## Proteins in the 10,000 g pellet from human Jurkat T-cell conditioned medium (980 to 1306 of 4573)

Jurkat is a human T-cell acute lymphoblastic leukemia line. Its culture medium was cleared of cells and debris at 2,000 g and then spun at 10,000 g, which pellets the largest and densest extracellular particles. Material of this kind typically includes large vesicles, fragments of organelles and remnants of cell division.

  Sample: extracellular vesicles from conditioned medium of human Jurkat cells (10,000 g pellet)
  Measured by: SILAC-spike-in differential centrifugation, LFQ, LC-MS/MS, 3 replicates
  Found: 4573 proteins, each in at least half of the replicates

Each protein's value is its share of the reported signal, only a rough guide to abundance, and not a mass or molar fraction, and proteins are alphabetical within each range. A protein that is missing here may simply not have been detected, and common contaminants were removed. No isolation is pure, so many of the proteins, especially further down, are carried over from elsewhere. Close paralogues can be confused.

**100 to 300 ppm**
  ATP-binding cassette sub-family F member 1 (ABCF1) | known location: cytoplasm and nucleus
  ABI gene family member 3 (ABI3) | known location: cytoplasm
  Medium-chain specific acyl-CoA dehydrogenase, mitochondrial (ACADM) | known location: mitochondrion
  Actin-like protein 6A (ACTL6A) | known location: nucleus
  Adhesion G protein-coupled receptor E5 (ADGRE5) | known location: cell membrane and secreted
  Apoptosis-inducing factor 1, mitochondrial (AIFM1) | known location: mitochondrion and cytoplasm
  Aminoacyl tRNA synthase complex-interacting multifunctional protein 1 (AIMP1) | known location: nucleus and cytoplasm
  Adenylate kinase 2, mitochondrial (AK2) | known location: mitochondrion
  Aldehyde dehydrogenase family 16 member A1 (ALDH16A1)
  Rabankyrin-5 (ANKFY1) | known location: cytoplasm and endosome membrane
  Acidic leucine-rich nuclear phosphoprotein 32 family member B (ANP32B) | known location: nucleus and cytoplasm
  Annexin A4 (ANXA4) | known location: zymogen granule membrane
  AP-1 complex subunit gamma-like 2 (AP1G2) | known location: Golgi and cytoplasmic vesicle membrane
  AP-1 complex subunit mu-1 (AP1M1) | known location: Golgi and cytoplasmic vesicle
  AP-2 complex subunit alpha-2 (AP2A2) | known location: cell membrane and membrane
  DNA repair nuclease/redox regulator APEX1 (APEX1) | known location: nucleus and nucleolus
  DCC-interacting protein 13-alpha (APPL1) | known location: early endosome membrane and nucleus
  ADP-ribosylation factor 6 (ARF6) | known location: cytoplasm and cytosol
  Rho GTPase-activating protein 1 (ARHGAP1) | known location: cytoplasm
  Rho GTPase-activating protein 4 (ARHGAP4) | known location: cytoplasm
  ADP-ribosylation factor-like protein 3 (ARL3) | known location: Golgi and cytoplasm
  Phospholipid-transporting ATPase IG (ATP11C) | known location: cell membrane and endoplasmic reticulum
  ATP synthase F(1) complex subunit gamma, mitochondrial (ATP5F1C) | known location: mitochondrion
  ATPase inhibitor, mitochondrial (ATP5IF1) | known location: mitochondrion
  V-type proton ATPase subunit C 1 (ATP6V1C1) | known location: cytoplasmic vesicle and secretory vesicle
  Bcl-2-associated transcription factor 1 (BCLAF1) | known location: cytoplasm and nucleus
  Biliverdin reductase A (BLVRA) | known location: cytoplasm and cytosol
  Fanconi anemia group J protein (BRIP1) | known location: nucleus and cytoplasm
  Protein BRICK1 (BRK1) | known location: cytoplasm and cytoskeleton
  Calcium/calmodulin-dependent protein kinase type 1D (CAMK1D) | known location: cytoplasm and nucleus
  Calcium/calmodulin-dependent protein kinase type IV (CAMK4) | known location: cytoplasm and nucleus
  Capping protein, Arp2/3 and myosin-I linker protein 2 (CARMIL2) | known location: cytoplasm and cytoskeleton
  Catalase (CAT) | known location: peroxisome
  Cyclin-Y (CCNY) | known location: cell membrane and nucleus
  T-cell surface glycoprotein CD3 zeta chain (CD247) | known location: cell membrane
  T-cell-specific surface glycoprotein CD28 (CD28) | known location: cell membrane and cell surface
  Leukocyte surface antigen CD47 (CD47) | known location: cell membrane
  Sororin (CDCA5) | known location: nucleus and chromosome
  Cyclin-dependent kinase 6 (CDK6) | known location: cytoplasm and nucleus
  Protein CDV3 homolog (CDV3) | known location: cytoplasm
  Charged multivesicular body protein 2b (CHMP2B) | known location: cytoplasm and cytosol
  Charged multivesicular body protein 4b (CHMP4B) | known location: cytoplasm and cytosol
  Inhibitor of nuclear factor kappa-B kinase subunit alpha (CHUK) | known location: cytoplasm and nucleus
  Protein CIP2A (CIP2A) | known location: cytoplasm and chromosome
  CLIP-associating protein 2 (CLASP2) | known location: cytoplasm and cytoskeleton
  Clathrin interactor 1 (CLINT1) | known location: cytoplasm and perinuclear region
  Methylosome subunit pICln (CLNS1A) | known location: cytoplasm and cytosol
  CCHC-type zinc finger nucleic acid binding protein (CNBP) | known location: nucleus and cytoplasm
  CCR4-NOT transcription complex subunit 4 (CNOT4) | known location: cytoplasm and nucleus
  COP9 signalosome complex subunit 2 (COPS2) | known location: cytoplasm and nucleus
  COP9 signalosome complex subunit 5 (COPS5) | known location: cytoplasm and cytosol
  COP9 signalosome complex subunit 6 (COPS6) | known location: nucleus and cytoplasm
  EF-hand calcium-binding domain-containing protein 4B (CRACR2A) | known location: cytoplasm and cytoskeleton
  Quinone oxidoreductase (CRYZ) | known location: cytoplasm
  Cysteine and glycine-rich protein 1 (CSRP1) | known location: nucleus
  Cathepsin D (CTSD) | known location: lysosome and melanosome
  Cullin-2 (CUL2) | known location: nucleus
  Cullin-4A (CUL4A)
  Cytochrome b5 type B (CYB5B) | known location: mitochondrion
  NADH-cytochrome b5 reductase 3 (CYB5R3) | known location: endoplasmic reticulum and mitochondrion
  Dynactin subunit 3 (DCTN3) | known location: cytoplasm and cytoskeleton
  Protein DDI1 homolog 2 (DDI2) | known location: cytoplasm and cytosol
  Dolichyl-diphosphooligosaccharide--protein glycosyltransferase 48 kDa subunit (DDOST) | known location: endoplasmic reticulum
  D-dopachrome decarboxylase (DDT/DDTL) | known location: cytoplasm
  Probable ATP-dependent RNA helicase DDX56 (DDX56) | known location: nucleus and nucleolus
  DmX-like protein 2 (DMXL2) | known location: cytoplasmic vesicle and secretory vesicle
  DnaJ homolog subfamily C member 13 (DNAJC13) | known location: early endosome and early endosome membrane
  DNA (cytosine-5)-methyltransferase 1 (DNMT1) | known location: nucleus
  Developmentally-regulated GTP-binding protein 1 (DRG1) | known location: nucleus and cytoplasm
  Developmentally-regulated GTP-binding protein 2 (DRG2) | known location: nucleus and cytoplasm
  Cytoplasmic dynein 1 light intermediate chain 1 (DYNC1LI1) | known location: cytoplasm and chromosome
  Early endosome antigen 1 (EEA1) | known location: cytoplasm and early endosome membrane
  Eukaryotic translation elongation factor 1 epsilon-1 (EEF1E1) | known location: cytoplasm and cytosol
  EF-hand domain-containing protein D2 (EFHD2) | known location: membrane raft
  Protein EFR3 homolog A (EFR3A) | known location: cell membrane and cytoplasm
  EH domain-containing protein 4 (EHD4) | known location: early endosome membrane and recycling endosome membrane
  Eukaryotic translation initiation factor 2A (EIF2A)
  Translation initiation factor eIF2B subunit alpha (EIF2B1) | known location: cytoplasm and cytosol
  Eukaryotic translation initiation factor 3 subunit G (EIF3G) | known location: cytoplasm and nucleus
  Eukaryotic translation initiation factor 3 subunit H (EIF3H) | known location: cytoplasm
  Eukaryotic translation initiation factor 5 (EIF5) | known location: cytoplasm
  EARP and GARP complex-interacting protein 1 (EIPR1) | known location: Golgi
  Elongin-C (ELOC) | known location: nucleus
  Embigin (EMB) | known location: cell membrane and synapse
  Ephrin type-A receptor 3 (EPHA3) | known location: cell membrane and secreted
  DNA excision repair protein ERCC-6-like (ERCC6L) | known location: chromosome and centromere
  Electron transfer flavoprotein subunit beta (ETFB) | known location: mitochondrion
  Exocyst complex component 1 (EXOC1) | known location: midbody and midbody ring
  Exocyst complex component 2 (EXOC2) | known location: midbody and midbody ring
  Exocyst complex component 7 (EXOC7) | known location: cytoplasm and cytosol
  Tumor necrosis factor receptor superfamily member 6 (FAS) | known location: cell membrane and membrane raft
  Galactokinase (GALK1)
  Growth arrest-specific protein 7 (GAS7) | known location: cytoplasm
  ATPase GET3 (GET3) | known location: cytoplasm and endoplasmic reticulum
  GDP-mannose 4,6 dehydratase (GMDS)
  GMP reductase 2 (GMPR2)
  Bifunctional UDP-N-acetylglucosamine 2-epimerase/N-acetylmannosamine kinase (GNE) | known location: cytoplasm and cytosol
  Guanine nucleotide-binding protein-like 1 (GNL1)
  Aspartate aminotransferase, mitochondrial (GOT2) | known location: mitochondrion and cell membrane
  Phospholipid hydroperoxide glutathione peroxidase GPX4 (GPX4) | known location: mitochondrion and cytoplasm
  GRB2-related adapter protein 2 (GRAP2) | known location: nucleus and cytoplasm
  Glycogen synthase kinase-3 beta (GSK3B) | known location: cytoplasm and nucleus
  Trifunctional enzyme subunit alpha, mitochondrial (HADHA) | known location: mitochondrion
  Histone acetyltransferase type B catalytic subunit (HAT1) | known location: nucleus and mitochondrion
  Histone deacetylase 1 (HDAC1) | known location: nucleus
  Hepatoma-derived growth factor (HDGF) | known location: nucleus and cytoplasm
  Vigilin (HDLBP) | known location: cytoplasm and nucleus
  Beta-hexosaminidase subunit alpha (HEXA) | known location: lysosome
  Beta-hexosaminidase subunit beta (HEXB) | known location: lysosome and cytoplasmic vesicle
  Hexokinase-2 (HK2) | known location: mitochondrion and cytoplasm
  High mobility group protein B2 (HMGB2) | known location: nucleus and chromosome
  Hippocalcin-like protein 1 (HPCAL1) | known location: membrane
  3-hydroxyacyl-CoA dehydrogenase type-2 (HSD17B10) | known location: mitochondrion
  Isocitrate dehydrogenase [NAD] subunit alpha, mitochondrial (IDH3A) | known location: mitochondrion
  Isocitrate dehydrogenase [NAD] subunit beta, mitochondrial (IDH3B) | known location: mitochondrion
  Isopentenyl-diphosphate Delta-isomerase 1 (IDI1) | known location: peroxisome
  Inositol monophosphatase 1 (IMPA1) | known location: cytoplasm
  Integrin beta-2 (ITGB2) | known location: cell membrane and membrane raft
  Kinesin-like protein KIF15 (KIF15) | known location: cytoplasm and cytoskeleton
  Kinesin light chain 1 (KLC1) | known location: cell projection and growth cone
  Kinectin (KTN1) | known location: endoplasmic reticulum
  Lipopolysaccharide-responsive and beige-like anchor protein (LRBA) | known location: cell membrane and endoplasmic reticulum
  Leucine-rich repeat-containing protein 47 (LRRC47)
  U6 snRNA-associated Sm-like protein LSm8 (LSM8) | known location: nucleus
  Lanosterol synthase (LSS) | known location: endoplasmic reticulum
  Leucine zipper protein 1 (LUZP1) | known location: cytoplasm and cytoskeleton
  Mitotic spindle assembly checkpoint protein MAD2A (MAD2L1) | known location: nucleus and chromosome
  Protein mago nashi homolog 2 (MAGOHB) | known location: nucleus
  Mesencephalic astrocyte-derived neurotrophic factor (MANF) | known location: secreted and endoplasmic reticulum
  Dual specificity mitogen-activated protein kinase kinase 2 (MAP2K2) | known location: cytoplasm and membrane
  Microtubule-associated protein 4 (MAP4) | known location: cytoplasm and cytoskeleton
  MAP kinase-activated protein kinase 2 (MAPKAPK2) | known location: cytoplasm and nucleus
  Microtubule-associated protein RP/EB family member 2 (MAPRE2) | known location: cytoplasm and cytoskeleton
  Serine/threonine-protein kinase MARK2 (MARK2) | known location: cell membrane and cytoplasm
  Methionine adenosyltransferase 2 subunit beta (MAT2B)
  Acyl-coenzyme A thioesterase MBLAC2 (MBLAC2) | known location: endoplasmic reticulum and cell membrane
  Methionine aminopeptidase 1 (METAP1) | known location: cytoplasm
  Mitofusin-2 (MFN2) | known location: mitochondrion
  [F-actin]-monooxygenase MICAL1 (MICAL1) | known location: cytoplasm and cytoskeleton
  Multivesicular body subunit 12B (MVB12B) | known location: endosome and late endosome membrane
  Diphosphomevalonate decarboxylase (MVD) | known location: cytoplasm
  Unconventional myosin-Ic (MYO1C) | known location: cytoplasm and nucleus
  Nascent polypeptide-associated complex subunit alpha (NACA) | known location: cytoplasm and nucleus
  NEDD8-activating enzyme E1 regulatory subunit (NAE1) | known location: cell membrane
  N-acetyl-D-glucosamine kinase (NAGK)
  Condensin complex subunit 3 (NCAPG) | known location: nucleus and cytoplasm
  Condensin complex subunit 2 (NCAPH) | known location: nucleus and cytoplasm
  Protein NDRG1 (NDRG1) | known location: cytoplasm and cytosol
  Protein NDRG3 (NDRG3)
  Nebulin (NEB) | known location: cytoplasm and myofibril
  Serine/threonine-protein kinase Nek7 (NEK7) | known location: nucleus and cytoplasm
  Na(+)/H(+) exchange regulatory cofactor NHE-RF2 (NHERF2) | known location: endomembrane system and nucleus
  Nucleolar and coiled-body phosphoprotein 1 (NOLC1) | known location: nucleus and nucleolus
  Nucleolar protein 58 (NOP58) | known location: nucleus and nucleolus
  Puromycin-sensitive aminopeptidase (NPEPPS) | known location: cytoplasm and cytosol
  Nuclear protein localization protein 4 homolog (NPLOC4) | known location: cytoplasm and cytosol
  Nucleoplasmin-3 (NPM3) | known location: nucleus and nucleolus
  RNA cytosine C(5)-methyltransferase NSUN2 (NSUN2) | known location: nucleus and nucleolus
  NudC domain-containing protein 2 (NUDCD2) | known location: chromosome and centromere
  Oxidized purine nucleoside triphosphate hydrolase (NUDT1) | known location: cytoplasm and cytosol
  Nuclear pore complex protein Nup50 (NUP50) | known location: nucleus and nuclear pore complex
  Nucleoporin p54 (NUP54) | known location: nucleus and nuclear pore complex
  Nuclear pore complex protein Nup98-Nup96 (NUP98) | known location: nucleus and nuclear pore complex
  Nuclear transport factor 2 (NUTF2) | known location: cytoplasm and cytosol
  Obg-like ATPase 1 (OLA1) | known location: cytoplasm and nucleus
  Optineurin (OPTN) | known location: cytoplasm and perinuclear region
  Calcium release-activated calcium channel protein 1 (ORAI1) | known location: cell membrane and basolateral cell membrane
  Osteoclast-stimulating factor 1 (OSTF1) | known location: cytoplasm
  Succinyl-CoA:3-ketoacid coenzyme A transferase 1, mitochondrial (OXCT1) | known location: mitochondrion
  Polyadenylate-binding protein 2 (PABPN1/BCL2L2) | known location: nucleus and cytoplasm
  Phosphoprotein associated with glycosphingolipid-enriched microdomains 1 (PAG1) | known location: cell membrane
  Palladin (PALLD) | known location: cytoplasm and cytoskeleton
  Programmed cell death protein 4 (PDCD4) | known location: nucleus and cytoplasm
  Programmed cell death protein 5 (PDCD5)
  Programmed cell death protein 6 (PDCD6) | known location: endoplasmic reticulum and cytoplasmic vesicle
  Peflin (PEF1) | known location: cytoplasm and endoplasmic reticulum
  Prefoldin subunit 2 (PFDN2) | known location: nucleus and cytoplasm
  Prefoldin subunit 6 (PFDN6)
  Phosphatidylinositol 4-phosphate 5-kinase type-1 alpha (PIP5K1A) | known location: cell membrane and cytoplasm
  Plakophilin-4 (PKP4) | known location: cell junction and desmosome
  1-phosphatidylinositol 4,5-bisphosphate phosphodiesterase gamma-2 (PLCG2) | known location: membrane raft
  Pleckstrin homology domain-containing family A member 7 (PLEKHA7) | known location: cell junction and adherens junction
  Xaa-Arg dipeptidase (PM20D2)
  DNA-directed RNA polymerases I, II, and III subunit RPABC1 (POLR2E) | known location: nucleus and nucleolus
  Proteasome maturation protein (POMP) | known location: cytoplasm and cytosol
  Liprin-alpha-1 (PPFIA1) | known location: cytoplasm and cell cortex
  Peptidyl-prolyl cis-trans isomerase B (PPIB) | known location: virion and endoplasmic reticulum
  Peptidyl-prolyl cis-trans isomerase-like 1 (PPIL1) | known location: nucleus
  Protein phosphatase 1G (PPM1G) | known location: cytoplasm and membrane
  Serine/threonine-protein phosphatase PP1-gamma catalytic subunit (PPP1CC) | known location: cytoplasm and nucleus
  Protein phosphatase 1 regulatory subunit 7 (PPP1R7) | known location: nucleus
  Serine/threonine-protein phosphatase 2A 56 kDa regulatory subunit delta isoform (PPP2R5D) | known location: cytoplasm and nucleus
  Serine/threonine-protein phosphatase 6 catalytic subunit (PPP6C) | known location: mitochondrion and cytoplasm
  5'-AMP-activated protein kinase subunit gamma-1 (PRKAG1)
  Protein kinase C theta type (PRKCQ) | known location: cytoplasm and cell membrane
  Protein arginine N-methyltransferase 1 (PRMT1) | known location: nucleus and nucleoplasm
  Pre-mRNA-processing factor 6 (PRPF6) | known location: nucleus and nucleoplasm
  Ribose-phosphate pyrophosphokinase 1 (PRPS1)
  Phosphoribosyl pyrophosphate synthase-associated protein 2 (PRPSAP2)
  26S proteasome non-ATPase regulatory subunit 14 (PSMD14)
  26S proteasome non-ATPase regulatory subunit 4 (PSMD4)
  26S proteasome non-ATPase regulatory subunit 5 (PSMD5)
  Protein tyrosine phosphatase type IVA 2 (PTP4A2) | known location: cell membrane and early endosome
  Protein tyrosine phosphatase receptor type C-associated protein (PTPRCAP) | known location: membrane
  Receptor-type tyrosine-protein phosphatase F (PTPRF) | known location: membrane
  Receptor-type tyrosine-protein phosphatase S (PTPRS) | known location: cell membrane and cell projection
  Poly(U)-binding-splicing factor PUF60 (PUF60) | known location: nucleus
  Ras-related protein Rab-1B (RAB1B) | known location: cytoplasm and membrane
  Ras-related protein Rab-2A (RAB2A) | known location: endoplasmic reticulum and melanosome
  Ras-related protein Rab-33A (RAB33A) | known location: cell membrane
  RNA-binding protein Raly (RALY) | known location: nucleus
  Ras GTPase-activating protein 3 (RASA3) | known location: cell membrane
  Retinoblastoma-associated protein (RB1) | known location: nucleus and cytoplasm
  RNA-binding protein 39 (RBM39) | known location: nucleus
  RNA-binding motif protein, X chromosome (RBMX) | known location: nucleus
  ATP-dependent DNA helicase Q1 (RECQL) | known location: nucleus
  Replication factor C subunit 2 (RFC2) | known location: nucleus
  Replication factor C subunit 3 (RFC3) | known location: nucleus
  Replication factor C subunit 4 (RFC4) | known location: nucleus
  Rho-related GTP-binding protein RhoC (RHOC) | known location: cell membrane and cleavage furrow
  Rho-related GTP-binding protein RhoF (RHOF) | known location: cell membrane and cytoplasm
  Ribonuclease H2 subunit A (RNASEH2A) | known location: nucleus
  mRNA cap guanine-N(7) methyltransferase (RNMT) | known location: nucleus
  Aminopeptidase B (RNPEP) | known location: secreted
  Large ribosomal subunit protein eL21 (RPL21) | known location: cytoplasm and cytosol
  Large ribosomal subunit protein eL24 (RPL24) | known location: cytoplasm
  Large ribosomal subunit protein eL34 (RPL34) | known location: cytoplasm and cytosol
  Large ribosomal subunit protein uL29 (RPL35) | known location: cytoplasm
  Ribosomal protein eL42-like (RPL36AL) | known location: cytoplasm
  Ribosomal protein S6 kinase alpha-1 (RPS6KA1) | known location: nucleus and cytoplasm
  Ribonucleoside-diphosphate reductase subunit M2 (RRM2) | known location: cytoplasm and nucleus
  SAM and SH3 domain-containing protein 3 (SASH3)
  Succinate dehydrogenase [ubiquinone] flavoprotein subunit, mitochondrial (SDHA) | known location: mitochondrion
  Protein SEC13 homolog (SEC13) | known location: cytoplasmic vesicle and copii-coated vesicle membrane
  Small glutamine-rich tetratricopeptide repeat-containing protein alpha (SGTA) | known location: cytoplasm and nucleus
  Endophilin-B2 (SH3GLB2) | known location: cytoplasm
  Serine hydroxymethyltransferase, cytosolic (SHMT1) | known location: cytoplasm
  Signal-induced proliferation-associated protein 1 (SIPA1) | known location: nucleus and cytoplasm
  Monocarboxylate transporter 2 (SLC16A7) | known location: cell membrane and basolateral cell membrane
  Equilibrative nucleobase transporter 1 (SLC43A3) | known location: basolateral cell membrane
  Mothers against decapentaplegic homolog 2 (SMAD2) | known location: cytoplasm and nucleus
  WD40 repeat-containing protein SMU1 (SMU1) | known location: cytoplasm and nucleus
  U1 small nuclear ribonucleoprotein 70 kDa (SNRNP70) | known location: nucleus and nucleoplasm
  U2 small nuclear ribonucleoprotein A' (SNRPA1) | known location: nucleus
  NHP2-like protein 1 (SNU13) | known location: nucleus and nucleolus
  Sorting nexin-2 (SNX2) | known location: early endosome membrane and cell projection
  Sorting nexin-3 (SNX3) | known location: early endosome and cytoplasmic vesicle
  Sorting nexin-5 (SNX5) | known location: endosome and early endosome
  Sorting nexin-6 (SNX6) | known location: early endosome and early endosome membrane
  Sorcin (SRI) | known location: cytoplasm and sarcoplasmic reticulum membrane
  Signal recognition particle 14 kDa protein (SRP14) | known location: cytoplasm
  SRSF protein kinase 1 (SRPK1) | known location: cytoplasm and nucleus
  Serine/arginine repetitive matrix protein 2 (SRRM2) | known location: nucleus
  Serine/arginine-rich splicing factor 2 (SRSF2) | known location: nucleus and nucleoplasm
  Serine/arginine-rich splicing factor 3 (SRSF3) | known location: nucleus and cytoplasm
  Single-stranded DNA-binding protein, mitochondrial (SSBP1) | known location: mitochondrion
  Stabilin-2 (STAB2) | known location: cell membrane and cytoplasm
  Serine/threonine-protein kinase 10 (STK10) | known location: cell membrane
  Serine/threonine-protein kinase 24 (STK24) | known location: cytoplasm and nucleus
  Serine/threonine-protein kinase 38-like (STK38L) | known location: cytoplasm and cytoskeleton
  Serine/threonine-protein kinase 4 (STK4) | known location: cytoplasm and nucleus
  Syntaxin-binding protein 1 (STXBP1) | known location: cytoplasm and cytosol
  Syntaxin-binding protein 2 (STXBP2)
  Symplekin (SYMPK) | known location: cytoplasm and cytoskeleton
  Serine/threonine-protein kinase TAO1 (TAOK1) | known location: cytoplasm
  TAR DNA-binding protein 43 (TARDBP) | known location: nucleus and cytoplasm
  TBC1 domain family member 15 (TBC1D15) | known location: cytoplasm
  Tubulin-specific chaperone E (TBCE) | known location: cytoplasm and cytoskeleton
  Transcription elongation regulator 1 (TCERG1) | known location: nucleus
  Thimet oligopeptidase (THOP1) | known location: cytoplasm
  TIP41-like protein (TIPRL) | known location: cytoplasm
  Talin-2 (TLN2) | known location: cytoplasm and cell junction
  Tumor protein D54 (TPD52L2)
  Tropomyosin alpha-1 chain (TPM1) | known location: cytoplasm and cytoskeleton
  Transformer-2 protein homolog beta (TRA2B) | known location: nucleus
  Trafficking protein particle complex subunit 3 (TRAPPC3) | known location: Golgi and endoplasmic reticulum
  Translin (TSN) | known location: cytoplasm and nucleus
  Tetratricopeptide repeat protein 1 (TTC1)
  Tubulin alpha-1C chain (TUBA1C) | known location: cytoplasm and cytoskeleton
  Twinfilin-2 (TWF2) | known location: cytoplasm and cytoskeleton
  Thioredoxin domain-containing protein 5 (TXNDC5) | known location: endoplasmic reticulum
  Non-receptor tyrosine-protein kinase TYK2 (TYK2)
  SUMO-activating enzyme subunit 2 (UBA2) | known location: cytoplasm and nucleus
  Ubiquitin-like modifier-activating enzyme 5 (UBA5) | known location: cytoplasm and nucleus
  Ubiquitin-like modifier-activating enzyme 6 (UBA6)
  SUMO-conjugating enzyme UBC9 (UBE2I) | known location: nucleus and cytoplasm
  (E3-independent) E2 ubiquitin-conjugating enzyme (UBE2O) | known location: cytoplasm and nucleus
  Ubiquitin-protein ligase E3A (UBE3A) | known location: cytoplasm and nucleus
  Ubiquitin carboxyl-terminal hydrolase isozyme L5 (UCHL5) | known location: cytoplasm and nucleus
  Ubiquitin-fold modifier-conjugating enzyme 1 (UFC1)
  UDP-glucose 6-dehydrogenase (UGDH)
  Uridine 5'-monophosphate synthase (UMPS)
  Ubiquitin carboxyl-terminal hydrolase 11 (USP11) | known location: nucleus and cytoplasm
  Ubiquitin carboxyl-terminal hydrolase 24 (USP24)
  Vinculin (VCL) | known location: cell membrane and cell junction
  Vacuolar protein sorting-associated protein 26B (VPS26B) | known location: cytoplasm and membrane
  Vacuolar protein sorting-associated protein 29 (VPS29) | known location: cytoplasm and membrane
  Vacuolar protein sorting-associated protein 37B (VPS37B) | known location: late endosome membrane
  Vacuolar protein sorting-associated protein 4B (VPS4B) | known location: late endosome membrane
  WW domain-binding protein 2 (WBP2) | known location: cytoplasm and nucleus
  WD repeat-containing protein 48 (WDR48) | known location: nucleus and cytoplasm
  Methylosome protein WDR77 (WDR77) | known location: nucleus and cytoplasm
  Exportin-T (XPOT) | known location: nucleus and cytoplasm
  Zinc finger CCCH-type antiviral protein 1-like (ZC3HAV1L)
  Palmitoyltransferase ZDHHC5 (ZDHHC5) | known location: cell membrane and synapse
  Zinc finger protein ZPR1 (ZPR1) | known location: nucleus and nucleolus

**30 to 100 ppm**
  Copper-transporting ATPase 1 (ATP7A) | known location: Golgi and cell membrane
  Ataxin-10 (ATXN10) | known location: cytoplasm and perinuclear region
  B-cell receptor-associated protein 31 (BCAP31) | known location: endoplasmic reticulum
  Protein CBFA2T2 (CBFA2T2) | known location: nucleus
  Eukaryotic translation initiation factor 3 subunit K (EIF3K) | known location: nucleus and cytoplasm
  Heterochromatin protein 1-binding protein 3 (HP1BP3) | known location: nucleus and chromosome
  Heat shock 70 kDa protein 14 (HSPA14) | known location: cytoplasm and cytosol
  Integrin alpha-5 (ITGA5) | known location: cell membrane and cell junction
  GTPase KRas (KRAS) | known location: cell membrane and endomembrane system
  Melanoma-associated antigen D2 (MAGED2)
  Marginal zone B- and B1-cell-specific protein (MZB1) | known location: endoplasmic reticulum and secreted
  Bifunctional 3'-phosphoadenosine 5'-phosphosulfate synthase 1 (PAPSS1)
  Prohibitin-2 (PHB2) | known location: mitochondrion and cytoplasm
  Serine/threonine-protein phosphatase 6 regulatory subunit 3 (PPP6R3) | known location: cytoplasm and nucleus
  E3 SUMO-protein ligase RanBP2 (RANBP2) | known location: nucleus and nuclear pore complex
  Rho-related GTP-binding protein RhoH (RHOH) | known location: cytoplasm and cell membrane
  Endophilin-B1 (SH3GLB1) | known location: cytoplasm and Golgi
  Sodium-coupled neutral amino acid transporter 5 (SLC38A5) | known location: cell membrane
  U2 small nuclear ribonucleoprotein B'' (SNRPB2) | known location: nucleus
  Transcription elongation factor SPT5 (SUPT5H) | known location: nucleus
  Zinc finger CCHC domain-containing protein 7 (ZCCHC7) | known location: nucleus and nucleolus